# Bos taurus HSPB6 Heat shock protein beta-6

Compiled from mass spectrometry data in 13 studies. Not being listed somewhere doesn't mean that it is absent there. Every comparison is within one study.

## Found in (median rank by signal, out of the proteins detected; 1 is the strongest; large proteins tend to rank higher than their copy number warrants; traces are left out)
• skeletal muscle [#44 of 580 (2 studies, 34 to 53)]
• testis [#570 of 4400 (1 study)]
• longissimus thoracis muscle [#260 of 600 (1 study)]
• vitreous humor [#440 of 1200 (1 study)]
• endometrial epithelial cells [#740 of 1700 (1 study)]
• corpus luteum [#750 of 1700 (1 study)]
• rumen epithelium [#1600 of 3000 (1 study)]
• kidney [#3200 of 5200 (1 study)]

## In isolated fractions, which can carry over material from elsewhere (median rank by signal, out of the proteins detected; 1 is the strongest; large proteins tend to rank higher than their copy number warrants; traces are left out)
• oviduct, decellularized extracellular matrix [#64 of 2500 (1 study)]
• ovarian cortex, decellularized extracellular matrix [#98 of 1900 (1 study)]
• ovarian medulla, decellularized extracellular matrix [#110 of 2200 (1 study)]
• endometrium, decellularized extracellular matrix [#110 of 1900 (1 study)]
• heart, mitochondria [#390 of 3500 (1 study)]
• rod outer segments, membranes [#560 of 2900 (1 study)]

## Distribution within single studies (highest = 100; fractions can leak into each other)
• oviduct decellularized extracellular matrix 100, ovarian medulla decellularized extracellular matrix 61, ovarian cortex decellularized extracellular matrix 57, endometrium decellularized extracellular matrix 42

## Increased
• corpus luteum of German Fleckvieh dairy cows; estrous cycle day 8-12 vs day 5-7: 2.2× (n=8)
• corpus luteum of German Fleckvieh dairy cows; pregnancy month 1-2 vs estrous cycle day 8-12: 2.6× (n=8)
• primary bovine myoblast lines derived from skeletal muscle and expanded in culture; conventional differentiation medium vs undifferentiated myoblasts in myoblast medium: 3.8× (n=2)

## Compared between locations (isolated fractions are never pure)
• Bos taurus decellularized extracellular matrix; endometrium vs oviduct: 2.3× lower (n=10)